Title: Penta-EF-hand domain containing 1 (PEF1), Chlorocebus sabaeus [A0A0D9S7Y6]

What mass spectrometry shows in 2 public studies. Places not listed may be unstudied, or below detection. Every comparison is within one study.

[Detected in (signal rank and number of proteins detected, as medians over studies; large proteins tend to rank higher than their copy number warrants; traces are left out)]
COS-7 cells  rank 2300 of 7900 (1 study)
Vero E6 cells (Chlorocebus sabaeus with Severe acute respiratory syndrome coronavirus 2)  rank 3800 of 6100 (1 study)
Vero E6 cells  rank 4200 of 6100 (1 study)